7-Hydroxyindole sulfate

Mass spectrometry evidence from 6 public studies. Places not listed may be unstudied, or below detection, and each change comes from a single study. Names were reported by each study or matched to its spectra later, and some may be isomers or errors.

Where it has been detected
- blood serum (Homo sapiens) — 2 studies
- urine (Homo sapiens) — 2 studies
- blood serum (Homo sapiens with Plasmodium falciparum) — 1 study
- blood plasma (Homo sapiens) — 1 study
- blood plasma (Rattus norvegicus) — 1 study